Homo sapiens HOXD9 Homeobox protein Hox-D9

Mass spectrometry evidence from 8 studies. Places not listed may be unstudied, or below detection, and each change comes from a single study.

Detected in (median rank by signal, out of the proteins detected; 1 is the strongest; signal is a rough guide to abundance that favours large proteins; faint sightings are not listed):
KCNR cells [rank 3500 of 8700 (1 study)]
SH-SY5Y cells [rank 4000 of 8700 (3 studies, 4000 to 4600)]
Merkel cell carcinoma xenograft tumor (Homo sapiens with Mus musculus) [rank 4800 of 11000 (1 study)]
MAST109 cells [rank 4400 of 8700 (1 study)]
Mast97 cells [rank 4600 of 8700 (1 study)]

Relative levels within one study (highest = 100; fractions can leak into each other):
pleura cancer cell lines 100, soft tissue cancer cell lines 59, pancreas cancer cell lines 58, endometrium cancer cell lines 57, down to biliary tract cancer cell lines 11

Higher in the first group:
Torin vs DMSO — cultured human cells (FamC set) — 1.6x (n=4)
differentiation for 10 days vs undifferentiated, wild type — human SH-SY5Y neuroblastoma cells — 1.7x (n=3)

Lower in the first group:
500 nM brequinar (7 days) vs DMSO — human PaTu-8902 pancreatic cancer cells — 1.5x (n=3)
5 uM brequinar (7 days) vs DMSO — human PaTu-8902 pancreatic cancer cells — 1.4x (n=3)